Title: FGF5 (Fibroblast growth factor 5) in Homo sapiens [P12034]

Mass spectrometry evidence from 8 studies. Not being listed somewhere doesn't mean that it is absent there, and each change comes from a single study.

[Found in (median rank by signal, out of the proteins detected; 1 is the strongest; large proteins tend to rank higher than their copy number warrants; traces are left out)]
  1321N1 cells — rank 6400 of 11000 (1 study)
  IMR-90 cells — rank 5700 of 8500 (1 study)

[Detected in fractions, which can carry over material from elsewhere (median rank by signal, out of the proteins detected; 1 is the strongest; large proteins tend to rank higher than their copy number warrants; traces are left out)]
  RPE-1 cells, cell-derived extracellular matrix — rank 360 of 1200 (1 study)
  iPSC-derived cardiac fibroblast matrix, decellularized extracellular matrix — rank 1700 of 5700 (1 study)

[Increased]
  narciclasine (24 h) vs DMSO [human HMC3 microglial cells]: 4× (n=3)
  8 uM Bortezomib (4 h) vs untreated, proliferative cells [human IMR90 lung fibroblasts]: 3.5× (n=4)
  8 uM Bortezomib (4 h) vs untreated, senescent cells [human IMR90 lung fibroblasts]: 3.1× (n=4)
  erdafitinib-resistant vs parental [human JMSU1 bladder cancer cells]: 3.8× (n=3)

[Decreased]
  Inflachromene (5 days) vs untreated [proliferative early-passage human IMR90 lung fibroblasts]: quantified only in untreated (n=3)
  DMAG-17 (3 days) vs untreated [proliferative early-passage human IMR90 lung fibroblasts]: quantified only in untreated (n=3)
  differentiation for 10 days vs undifferentiated, wild type [human SH-SY5Y neuroblastoma cells]: quantified only in WT undifferentiated (n=3)

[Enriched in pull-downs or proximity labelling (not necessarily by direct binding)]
  guanidine-extracted ECM-enriched fraction vs tissue lysis buffer soluble fraction [engineered vascular tissues (fibrin-based 3D hydrogels) from primary human aortic smooth muscle cells, deglycosylated]: quantified only in GuHCl ECM (n=7)